# Entpd3 (Ectonucleoside triphosphate diphosphohydrolase 3) in Rattus norvegicus

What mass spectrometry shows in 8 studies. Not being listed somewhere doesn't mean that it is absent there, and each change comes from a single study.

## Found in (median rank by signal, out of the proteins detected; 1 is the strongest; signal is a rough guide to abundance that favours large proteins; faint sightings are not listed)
* INS-1E cells: #2300 of 10000 (1 study)
* cultured neuronal cells: #2400 of 6300 (1 study)
* INS-1 cells: #2700 of 5000 (1 study)
* spinal cord: #3300 of 6700 (2 studies, 3000 to 3700)
* neurointermediate lobe of pituitary: #4500 of 6800 (1 study)
* hippocampus: #5200 of 8900 (2 studies, 4100 to 6300)

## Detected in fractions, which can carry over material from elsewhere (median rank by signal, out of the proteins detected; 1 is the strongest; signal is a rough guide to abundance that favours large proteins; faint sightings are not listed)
* INS-1E cells, membranes: #1600 of 9300 (1 study)
* INS-1E cells, nucleus: #2000 of 9300 (1 study)

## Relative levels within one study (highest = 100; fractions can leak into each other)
* fractions of INS-1E cells: nucleus 100, membranes 97, whole 74, cytoplasm 8

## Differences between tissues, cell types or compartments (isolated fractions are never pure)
* cytoplasm vs total lysate — Rattus norvegicus INS-1E cells — 11× lower (n=3)